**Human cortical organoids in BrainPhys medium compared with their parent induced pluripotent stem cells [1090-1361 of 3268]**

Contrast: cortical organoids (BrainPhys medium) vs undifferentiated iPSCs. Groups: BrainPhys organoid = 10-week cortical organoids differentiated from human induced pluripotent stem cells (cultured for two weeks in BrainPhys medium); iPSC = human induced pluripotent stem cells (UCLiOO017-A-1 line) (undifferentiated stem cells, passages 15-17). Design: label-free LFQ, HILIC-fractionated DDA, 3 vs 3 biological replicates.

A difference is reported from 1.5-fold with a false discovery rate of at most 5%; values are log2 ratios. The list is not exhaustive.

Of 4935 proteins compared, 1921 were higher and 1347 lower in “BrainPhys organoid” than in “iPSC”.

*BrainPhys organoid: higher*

| gene name | name | log2 ratio | consistent replicates | q |
| --- | --- | --- | --- | --- |
| HINT1 | Adenosine 5'-monophosphoramidase HINT1 | +2.3 | 3/3 | 5e-05 |
| D2HGDH | D-2-hydroxyglutarate dehydrogenase, mitochondrial | +2.3 | 3/3 | 0.03 |
| SOD2 | Superoxide dismutase [Mn], mitochondrial | +2.3 | 3/3 | 0.0002 |
| TUBA1B | Tubulin alpha-1B chain | +2.3 | 3/3 | 3e-05 |
| SNX4 | Sorting nexin-4 | +2.3 | 3/3 | 0.0006 |
| TNPO2 | Transportin-2 | +2.3 | 3/3 | 0.0006 |
| SLC30A9 | Proton-coupled zinc antiporter SLC30A9, mitochondrial | +2.3 | 3/3 | 8e-05 |
| PPP1R21 | Protein phosphatase 1 regulatory subunit 21 | +2.3 | 3/3 | 0.0002 |
| PLPPR3 | Phospholipid phosphatase-related protein type 3 | +2.3 | 3/3 | 0.0001 |
| PTPRD | Receptor-type tyrosine-protein phosphatase delta | +2.3 | 3/3 | 0.04 |
| GNS | N-acetylglucosamine-6-sulfatase | +2.3 | 3/3 | 6e-05 |
| VPS52 | Vacuolar protein sorting-associated protein 52 homolog | +2.3 | 3/3 | 0.0008 |
| EHD3 | EH domain-containing protein 3 | +2.3 | 3/3 | 0.0005 |
| DGAT1 | Diacylglycerol O-acyltransferase 1 | +2.3 | 3/3 | 0.0002 |
| GDE1 | Glycerophosphodiester phosphodiesterase 1 | +2.3 | 3/3 | 0.0003 |
| GNAS | Guanine nucleotide-binding protein G(s) subunit alpha isoforms XLas | +2.2 | 3/3 | 4e-05 |
| PLXNA1 | Plexin-A1 | +2.2 | 3/3 | 2e-05 |
| ACAA1 | 3-ketoacyl-CoA thiolase, peroxisomal | +2.2 | 3/3 | 0.0004 |
| AP2B1 | AP-2 complex subunit beta | +2.2 | 3/3 | 6e-05 |
| GGT7 | Glutathione hydrolase 7 | +2.2 | 3/3 | 0.001 |
| NDUFA13 | NADH dehydrogenase [ubiquinone] 1 alpha subcomplex subunit 13 | +2.2 | 3/3 | 0.0004 |
| CANX | Calnexin | +2.2 | 3/3 | 7e-06 |
| ZC2HC1A | Zinc finger C2HC domain-containing protein 1A | +2.2 | 3/3 | 0.0001 |
| HSD17B11 | Estradiol 17-beta-dehydrogenase 11 | +2.2 | 3/3 | 0.0002 |
| CKB | Creatine kinase B-type | +2.2 | 3/3 | 2e-05 |
| PRKAA2 | 5'-AMP-activated protein kinase catalytic subunit alpha-2 | +2.2 | 3/3 | 0.0004 |
| ATP6AP2 | Renin receptor | +2.2 | 3/3 | 7e-05 |
| MARK1 | Serine/threonine-protein kinase MARK1 | +2.2 | 3/3 | 4e-05 |
| PTPRS | Receptor-type tyrosine-protein phosphatase S | +2.2 | 3/3 | 0.0004 |
| TIPRL | TIP41-like protein | +2.2 | 3/3 | 0.0002 |
| NDRG3 | Protein NDRG3 | +2.2 | 3/3 | 0.0001 |
| IRGQ | Immunity-related GTPase family Q protein | +2.2 | 3/3 | 4e-05 |
| AGPAT4 | 1-acyl-sn-glycerol-3-phosphate acyltransferase delta | +2.2 | 3/3 | 0.0002 |
| RAB3D | Ras-related protein Rab-3D | +2.2 | 3/3 | 0.0006 |
| RAB1A | Ras-related protein Rab-1A | +2.2 | 3/3 | 6e-05 |
| PRXL2A | Peroxiredoxin-like 2A | +2.2 | 3/3 | 0.0003 |
| DLAT | Dihydrolipoyllysine-residue acetyltransferase component of pyruvate dehydrogenase complex, mitochondrial | +2.2 | 3/3 | 5e-05 |
| TRAPPC9 | Trafficking protein particle complex subunit 9 | +2.2 | 3/3 | 0.0006 |
| IQSEC1 | IQ motif and SEC7 domain-containing protein 1 | +2.2 | 3/3 | 8e-05 |
| NCDN | Neurochondrin | +2.2 | 3/3 | 5e-05 |
| CYC1 | Cytochrome c1, heme protein, mitochondrial | +2.2 | 3/3 | 4e-05 |
| NEBL | Nebulette | +2.1 | 3/3 | 0.005 |
| EHD1 | EH domain-containing protein 1 | +2.1 | 3/3 | 0.0002 |
| CASK | Peripheral plasma membrane protein CASK | +2.1 | 3/3 | 4e-05 |
| PRUNE1 | Exopolyphosphatase PRUNE1 | +2.1 | 3/3 | 0.0005 |
| IAH1 | Isoamyl acetate-hydrolyzing esterase 1 homolog | +2.1 | 3/3 | 0.002 |
| PMVK | Phosphomevalonate kinase | +2.1 | 3/3 | 0.0001 |
| RAP1B/RAP1BL | Ras-related protein Rap-1b | +2.1 | 3/3 | 0.0003 |
| ARG2 | Arginase-2, mitochondrial | +2.1 | 3/3 | 0.0004 |
| DGUOK | Deoxyguanosine kinase, mitochondrial | +2.1 | 3/3 | 0.001 |
| CAMK1D | Calcium/calmodulin-dependent protein kinase type 1D | +2.1 | 3/3 | 8e-05 |
| DLST | Dihydrolipoyllysine-residue succinyltransferase component of 2-oxoglutarate dehydrogenase complex, mitochondrial | +2.1 | 3/3 | 8e-05 |
| KRAS | GTPase KRas | +2.1 | 3/3 | 6e-05 |
| VCAN | Versican core protein | +2.1 | 3/3 | 0.0001 |
| HSD17B10 | 3-hydroxyacyl-CoA dehydrogenase type-2 | +2.1 | 3/3 | 3e-05 |
| DLGAP4 | Disks large-associated protein 4 | +2.1 | 3/3 | 0.0002 |
| CDS2 | Phosphatidate cytidylyltransferase 2 | +2.1 | 3/3 | 0.002 |
| MYCBP2 | E3 ubiquitin-protein ligase MYCBP2 | +2.1 | 3/3 | 0.0002 |
| TXNRD2 | Thioredoxin reductase 2, mitochondrial | +2.1 | 3/3 | 0.0001 |
| PARS2 | Probable proline--tRNA ligase, mitochondrial | +2.1 | 3/3 | 0.0006 |
| KLC1 | Kinesin light chain 1 | +2.1 | 3/3 | 2e-05 |
| SH3BGRL3 | SH3 domain-binding glutamic acid-rich-like protein 3 | +2.1 | 3/3 | 0.0003 |
| PPP4C | Serine/threonine-protein phosphatase 4 catalytic subunit | +2.1 | 3/3 | 0.0002 |
| RTCA | RNA 3'-terminal phosphate cyclase | +2.1 | 3/3 | 0.0003 |
| VPS18 | Vacuolar protein sorting-associated protein 18 homolog | +2.1 | 3/3 | 5e-05 |
| BRSK2 | Serine/threonine-protein kinase BRSK2 | +2.1 | 3/3 | 0.0006 |
| ASRGL1 | Isoaspartyl peptidase/L-asparaginase | +2.1 | 3/3 | 0.002 |
| PDHX | Pyruvate dehydrogenase protein X component, mitochondrial | +2.1 | 3/3 | 0.0001 |
| WDR13 | WD repeat-containing protein 13 | +2.1 | 3/3 | 0.0001 |
| CAMSAP2 | Calmodulin-regulated spectrin-associated protein 2 | +2.1 | 3/3 | 0.0002 |
| HRAS | GTPase HRas | +2.1 | 3/3 | 0.002 |
| CARS2 | Probable cysteine--tRNA ligase, mitochondrial | +2.1 | 3/3 | 0.002 |
| KIF3A | Kinesin-like protein KIF3A | +2.1 | 3/3 | 0.0001 |
| MVK | Mevalonate kinase | +2.1 | 3/3 | 0.0004 |
| APMAP | Adipocyte plasma membrane-associated protein | +2.1 | 3/3 | 0.0001 |
| VPS13C | Intermembrane lipid transfer protein VPS13C | +2.1 | 3/3 | 0.0003 |
| LETM1 | Mitochondrial proton/calcium exchanger protein | +2.1 | 3/3 | 2e-05 |
| WIPI2 | WD repeat domain phosphoinositide-interacting protein 2 | +2.0 | 3/3 | 0.03 |
| CTSA | Lysosomal protective protein | +2.0 | 3/3 | 0.0003 |
| WASF3 | Actin-binding protein WASF3 | +2.0 | 3/3 | 0.0002 |
| TPP1 | Tripeptidyl-peptidase 1 | +2.0 | 3/3 | 0.0007 |
| BLVRB | Flavin reductase (NADPH) | +2.0 | 3/3 | 6e-05 |
| VANGL2 | Vang-like protein 2 | +2.0 | 3/3 | 0.0004 |
| TMEM126A | Transmembrane protein 126A | +2.0 | 3/3 | 0.0007 |
| RABGGTA | Geranylgeranyl transferase type-2 subunit alpha | +2.0 | 3/3 | 0.0003 |
| HPCAL1 | Hippocalcin-like protein 1 | +2.0 | 3/3 | 0.0003 |
| PSMD10 | 26S proteasome non-ATPase regulatory subunit 10 | +2.0 | 3/3 | 0.003 |
| PAFAH1B3 | Platelet-activating factor acetylhydrolase IB subunit alpha1 | +2.0 | 3/3 | 0.0006 |
| ECH1 | Delta(3,5)-Delta(2,4)-dienoyl-CoA isomerase, mitochondrial | +2.0 | 3/3 | 4e-05 |
| CLTC | Clathrin heavy chain 1 | +2.0 | 3/3 | 2e-05 |

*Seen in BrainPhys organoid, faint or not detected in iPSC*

| gene name | name | replicates detected |
| --- | --- | --- |
| DGKI | Diacylglycerol kinase iota | 3/3 |
| ELAPOR2 | Endosome/lysosome-associated apoptosis and autophagy regulator family member 2 | 3/3 |
| CPEB4 | Cytoplasmic polyadenylation element-binding protein 4 | 3/3 |
| CBX8 | Chromobox protein homolog 8 | 3/3 |
| PSD | PH and SEC7 domain-containing protein 1 | 3/3 |
| SDK1 | Protein sidekick-1 | 3/3 |
| ENC1 | Ectoderm-neural cortex protein 1 | 3/3 |
| JAKMIP2 | Janus kinase and microtubule-interacting protein 2 | 3/3 |
| PACS2 | Phosphofurin acidic cluster sorting protein 2 | 3/3 |
| SCGN | Secretagogin | 3/3 |
| MVP | Major vault protein | 3/3 |
| DLGAP1 | Disks large-associated protein 1 | 3/3 |
| TMEM178B | Transmembrane protein 178B | 3/3 |
| CFI | Complement factor I | 3/3 |
| ST6GALNAC5 | Alpha-N-acetylgalactosaminide alpha-2,6-sialyltransferase 5 | 3/3 |
| RIPOR1 | Rho family-interacting cell polarization regulator 1 | 3/3 |
| PLAT | Tissue-type plasminogen activator | 3/3 |
| EPHA3 | Ephrin type-A receptor 3 | 3/3 |
| LAMA2 | Laminin subunit alpha-2 | 3/3 |
| IDUA | Alpha-L-iduronidase | 3/3 |
| CELSR2 | Cadherin EGF LAG seven-pass G-type receptor 2 | 3/3 |
| LAMTOR2 | Ragulator complex protein LAMTOR2 | 3/3 |
| SLC25A20 | Mitochondrial carnitine/acylcarnitine carrier protein | 3/3 |
| ITPR1 | Inositol 1,4,5-trisphosphate-gated calcium channel ITPR1 | 3/3 |
| MT-ND4 | NADH-ubiquinone oxidoreductase chain 4 | 3/3 |
| SHC3 | SHC-transforming protein 3 | 3/3 |
| METRNL | Meteorin-like protein | 3/3 |
| CROT | Peroxisomal carnitine O-octanoyltransferase | 3/3 |
| ARL6 | ADP-ribosylation factor-like protein 6 | 3/3 |
| ADAM22 | Disintegrin and metalloproteinase domain-containing protein 22 | 3/3 |
| HAPLN1 | Hyaluronan and proteoglycan link protein 1 | 3/3 |
| NDP | Norrin | 3/3 |
| MACROD2 | ADP-ribose glycohydrolase MACROD2 | 3/3 |
| CACNG8 | Voltage-dependent calcium channel gamma-8 subunit | 3/3 |
| RUNDC3B | RUN domain-containing protein 3B | 3/3 |
| RGMA | Repulsive guidance molecule A | 3/3 |
| ICAM5 | Intercellular adhesion molecule 5 | 3/3 |
| FBXO41 | F-box only protein 41 | 3/3 |
| Mgu | Uroporphyrinogen-III synthase | 3/3 |
| SLC22A23 | Solute carrier family 22 member 23 | 3/3 |
| HECA | Headcase protein homolog | 3/3 |
| PORCN | Protein-serine O-palmitoleoyltransferase porcupine | 3/3 |
| KAZN | Kazrin | 3/3 |
| NUDT14 | Uridine diphosphate glucose pyrophosphatase NUDT14 | 3/3 |
| CD99L2 | CD99 antigen-like protein 2 | 3/3 |
| ASTN1 | Astrotactin-1 | 3/3 |
| DOC2A | Double C2-like domain-containing protein alpha | 3/3 |
| ZFTRAF1 | Zinc finger TRAF-type-containing protein 1 | 3/3 |
| PPP1R3F | Protein phosphatase 1 regulatory subunit 3F | 3/3 |
| MTFR1L | Mitochondrial fission regulator 1-like | 3/3 |
| CBARP | Voltage-dependent calcium channel beta subunit-associated regulatory protein | 3/3 |
| CDH4 | Cadherin-4 | 3/3 |
| SLC25A14 | Brain mitochondrial carrier protein 1 | 3/3 |
| GRAMD4 | GRAM domain-containing protein 4 | 3/3 |
| GABRA5 | Gamma-aminobutyric acid receptor subunit alpha-5 | 3/3 |
| PSD2 | PH and SEC7 domain-containing protein 2 | 3/3 |
| GET1 | Guided entry of tail-anchored proteins factor 1 | 3/3 |
| FAAH | Fatty-acid amide hydrolase 1 | 3/3 |
| VPS26C | Vacuolar protein sorting-associated protein 26C | 3/3 |
| SMOC1 | SPARC-related modular calcium-binding protein 1 | 3/3 |
| KATNAL1 | Katanin p60 ATPase-containing subunit A-like 1 | 3/3 |
| ST8SIA3 | Alpha-N-acetylneuraminate alpha-2,8-sialyltransferase ST8SIA3 | 3/3 |
| GNG7 | Guanine nucleotide-binding protein G(I)/G(S)/G(O) subunit gamma-7 | 3/3 |
| SNPH | Syntaphilin | 3/3 |
| EPHB1 | Ephrin type-B receptor 1 | 3/3 |
| PPEF1 | Serine/threonine-protein phosphatase with EF-hands 1 | 3/3 |
| TSPO | Translocator protein | 3/3 |
| NKIRAS1 | NF-kappa-B inhibitor-interacting Ras-like protein 1 | 3/3 |
| NFIB | Nuclear factor 1 B-type | 3/3 |
| OSBPL5 | Oxysterol-binding protein-related protein 5 | 3/3 |
| TK2 | Thymidine kinase 2, mitochondrial | 3/3 |
| HECW2 | E3 ubiquitin-protein ligase HECW2 | 3/3 |
| JAM2 | Junctional adhesion molecule B | 3/3 |
| G6PC3 | Glucose-6-phosphatase 3 | 3/3 |
| ST3GAL1 | CMP-N-acetylneuraminate-beta-galactosamide-alpha-2,3-sialyltransferase 1 | 3/3 |
| KCTD16 | BTB/POZ domain-containing protein KCTD16 | 3/3 |
| CYP4X1 | Cytochrome P450 4X1 | 3/3 |
| ROMO1 | Reactive oxygen species modulator 1 | 3/3 |
| MROH1 | Maestro heat-like repeat-containing protein family member 1 | 3/3 |
| SULT4A1 | Sulfotransferase 4A1 | 3/3 |
| ST8SIA5 | Alpha-2,8-sialyltransferase 8E | 3/3 |
| BACE1 | Beta-secretase 1 | 3/3 |
| SLC4A10 | Sodium-driven chloride bicarbonate exchanger | 3/3 |
| SEZ6L | Seizure 6-like protein | 3/3 |
| HNMT | Histamine N-methyltransferase | 3/3 |
| CHM | Rab proteins geranylgeranyltransferase component A 1 | 3/3 |
| PDGFC | Platelet-derived growth factor C | 3/3 |
| GRIA4 | Glutamate receptor 4 | 3/3 |
| HACD2 | Very-long-chain (3R)-3-hydroxyacyl-CoA dehydratase 2 | 3/3 |
| TRAPPC5 | Trafficking protein particle complex subunit 5 | 3/3 |
| SLC16A3 | Monocarboxylate transporter 4 | 3/3 |

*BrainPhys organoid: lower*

| gene name | protein name | log2 ratio | consistent replicates | q |
| --- | --- | --- | --- | --- |
| RBM6 | RNA-binding protein 6 | -2.6 | 2/2 | 0.02 |
| SAP30BP | SAP30-binding protein | -2.6 | 3/3 | 8e-05 |
| ADNP | Activity-dependent neuroprotector homeobox protein | -2.6 | 3/3 | 1e-05 |
| CDC73 | Parafibromin | -2.6 | 3/3 | 0.0001 |
| CDV3 | Protein CDV3 homolog | -2.6 | 2/2 | 0.0005 |
| SLC30A1 | Proton-coupled zinc antiporter SLC30A1 | -2.6 | 2/2 | 0.0008 |
| HELZ | Probable helicase with zinc finger domain | -2.6 | 2/2 | 0.001 |
| PFAS | Phosphoribosylformylglycinamidine synthase | -2.6 | 3/3 | 8e-06 |
| SYAP1 | Synapse-associated protein 1 | -2.6 | 3/3 | 0.0001 |
| WASHC2C | WASH complex subunit 2C | -2.6 | 2/2 | 0.0001 |
| IDE | Insulin-degrading enzyme | -2.6 | 3/3 | 4e-05 |
| PLRG1 | Pleiotropic regulator 1 | -2.6 | 3/3 | 0.0004 |
| LUC7L | Putative RNA-binding protein Luc7-like 1 | -2.6 | 3/3 | 0.0002 |
| SF3B2 | Splicing factor 3B subunit 2 | -2.5 | 3/3 | 3e-05 |
| SCAF1 | Splicing factor, arginine/serine-rich 19 | -2.5 | 2/2 | 0.001 |
| YLPM1 | YLP motif-containing protein 1 | -2.5 | 3/3 | 5e-05 |
| DCAF11 | DDB1- and CUL4-associated factor 11 | -2.5 | 2/2 | 0.0002 |
| PKP4 | Plakophilin-4 | -2.5 | 2/2 | 0.0002 |
| PDIA5 | Protein disulfide-isomerase A5 | -2.5 | 3/3 | 0.0005 |
| RBBP5 | Retinoblastoma-binding protein 5 | -2.5 | 2/2 | 0.0003 |
| PSME3 | Proteasome activator complex subunit 3 | -2.5 | 3/3 | 3e-05 |
| DNAJC8 | DnaJ homolog subfamily C member 8 | -2.5 | 3/3 | 0.0002 |
| WNK3 | Serine/threonine-protein kinase WNK3 | -2.5 | 3/3 | 0.0001 |
| METTL15 | 12S rRNA N(4)-cytidine methyltransferase METTL15 | -2.5 | 2/2 | 0.0006 |
| UBL7 | Ubiquitin-like protein 7 | -2.5 | 2/2 | 0.0003 |
| MYO1C | Unconventional myosin-Ic | -2.5 | 3/3 | 0.0002 |
| PRKD2 | Serine/threonine-protein kinase D2 | -2.5 | 2/2 | 0.002 |
| SF3A1 | Splicing factor 3A subunit 1 | -2.5 | 3/3 | 9e-06 |
| METAP2 | Methionine aminopeptidase 2 | -2.5 | 3/3 | 2e-05 |
| AP3B1 | AP-3 complex subunit beta-1 | -2.5 | 3/3 | 0.0003 |
| RPL23A | Large ribosomal subunit protein uL23 | -2.5 | 3/3 | 1e-05 |
| CAPRIN1 | Caprin-1 | -2.5 | 3/3 | 7e-05 |
| CSTF2 | Cleavage stimulation factor subunit 2 | -2.5 | 3/3 | 0.0006 |
| RPL6 | Large ribosomal subunit protein eL6 | -2.5 | 3/3 | 3e-05 |
| GTF3C4 | General transcription factor 3C polypeptide 4 | -2.5 | 3/3 | 8e-05 |
| HAT1 | Histone acetyltransferase type B catalytic subunit | -2.5 | 3/3 | 0.0007 |
| RFC2 | Replication factor C subunit 2 | -2.5 | 3/3 | 4e-05 |
| SETDB1 | Histone-lysine N-methyltransferase SETDB1 | -2.5 | 2/2 | 0.02 |
| SLC2A1 | Solute carrier family 2, facilitated glucose transporter member 1 | -2.5 | 3/3 | 0.0003 |
| PRPF40A | Pre-mRNA-processing factor 40 homolog A | -2.5 | 3/3 | 2e-05 |
| SUPT16H | FACT complex subunit SPT16 | -2.5 | 3/3 | 9e-06 |
| DHX38 | Pre-mRNA-splicing factor ATP-dependent RNA helicase PRP16 | -2.4 | 3/3 | 0.0001 |
| ADSL | Adenylosuccinate lyase | -2.4 | 3/3 | 2e-05 |
| ACTN1 | Alpha-actinin-1 | -2.4 | 3/3 | 0.0003 |
| TBL3 | Transducin beta-like protein 3 | -2.4 | 3/3 | 0.0005 |
| CLDN6 | Claudin-6 | -2.4 | 2/2 | 0.001 |
| RRP9 | U3 small nucleolar RNA-interacting protein 2 | -2.4 | 3/3 | 0.0006 |
| SCLY | Selenocysteine lyase | -2.4 | 2/2 | 0.002 |
| TMEM214 | Transmembrane protein 214 | -2.4 | 3/3 | 0.0007 |
| RTF1 | RNA polymerase-associated protein RTF1 homolog | -2.4 | 3/3 | 2e-05 |
| S100A13 | Protein S100-A13 | -2.4 | 2/2 | 0.0008 |
| NOC4L | Nucleolar complex protein 4 homolog | -2.4 | 2/2 | 0.0006 |
| MYH14 | Myosin-14 | -2.4 | 3/3 | 0.0008 |
| MYO1B | Unconventional myosin-Ib | -2.4 | 3/3 | 6e-05 |
| SRA1 | Steroid receptor RNA activator 1 | -2.4 | 2/2 | 0.0009 |
| LUC7L3 | Luc7-like protein 3 | -2.4 | 3/3 | 0.0001 |
| FUBP1 | Far upstream element-binding protein 1 | -2.4 | 3/3 | 6e-05 |
| EXT2 | Exostosin-2 | -2.4 | 2/2 | 0.01 |
| NIBAN2 | Protein Niban 2 | -2.4 | 3/3 | 0.0001 |
| CDC5L | Cell division cycle 5-like protein | -2.4 | 3/3 | 2e-05 |
| PAICS | Bifunctional phosphoribosylaminoimidazole carboxylase/phosphoribosylaminoimidazole succinocarboxamide synthetase | -2.4 | 3/3 | 1e-05 |
| SNRPA1 | U2 small nuclear ribonucleoprotein A' | -2.4 | 3/3 | 1e-05 |
| SEC23IP | SEC23-interacting protein | -2.4 | 3/3 | 4e-05 |
| NUP35 | Nucleoporin NUP35 | -2.4 | 3/3 | 3e-05 |
| UAP1 | UDP-N-acetylhexosamine pyrophosphorylase | -2.4 | 3/3 | 0.0003 |
| SLC39A14 | Metal cation symporter ZIP14 | -2.4 | 3/3 | 0.0002 |
| USP4 | Ubiquitin carboxyl-terminal hydrolase 4 | -2.4 | 2/2 | 0.006 |
| TSR1 | Pre-rRNA-processing protein TSR1 homolog | -2.4 | 2/2 | 0.001 |
| TLK2 | Serine/threonine-protein kinase tousled-like 2 | -2.4 | 2/2 | 0.003 |
| PRRC1 | Protein PRRC1 | -2.4 | 2/2 | 0.0006 |
| SAFB | Scaffold attachment factor B1 | -2.4 | 3/3 | 8e-05 |
| GATAD2B | Transcriptional repressor p66-beta | -2.4 | 3/3 | 0.002 |
| PNKP | Bifunctional polynucleotide phosphatase/kinase | -2.4 | 3/3 | 0.0003 |
| MTHFD1L | Monofunctional C1-tetrahydrofolate synthase, mitochondrial | -2.4 | 3/3 | 5e-05 |
| RNGTT | mRNA-capping enzyme | -2.4 | 2/2 | 0.002 |
| ZC3H7A | Zinc finger CCCH domain-containing protein 7A | -2.4 | 3/3 | 0.001 |
| MTAP | S-methyl-5'-thioadenosine phosphorylase | -2.4 | 3/3 | 0.006 |
| UPF2 | Regulator of nonsense transcripts 2 | -2.4 | 3/3 | 0.01 |
| STAU1 | Double-stranded RNA-binding protein Staufen homolog 1 | -2.4 | 3/3 | 0.001 |
| PALM2AKAP2 | PALM2-AKAP2 fusion protein | -2.4 | 3/3 | 0.0001 |
| SEC23B | Protein transport protein Sec23B | -2.4 | 3/3 | 0.0003 |
| DEK | Protein DEK | -2.3 | 3/3 | 4e-05 |
| TXNDC5 | Thioredoxin domain-containing protein 5 | -2.3 | 3/3 | 0.0003 |
| CNN3 | Calponin-3 | -2.3 | 3/3 | 0.0004 |
| YTHDF2 | YTH domain-containing family protein 2 | -2.3 | 3/3 | 0.0001 |
| FXR1 | RNA-binding protein FXR1 | -2.3 | 3/3 | 3e-05 |
| FEN1 | Flap endonuclease 1 | -2.3 | 3/3 | 1e-05 |
| NUP98 | Nuclear pore complex protein Nup98-Nup96 | -2.3 | 3/3 | 2e-05 |
| WDR43 | WD repeat-containing protein 43 | -2.3 | 3/3 | 0.002 |
| KLHDC4 | Kelch domain-containing protein 4 | -2.3 | 2/2 | 0.0006 |
| RRM1 | Ribonucleoside-diphosphate reductase large subunit | -2.3 | 3/3 | 7e-05 |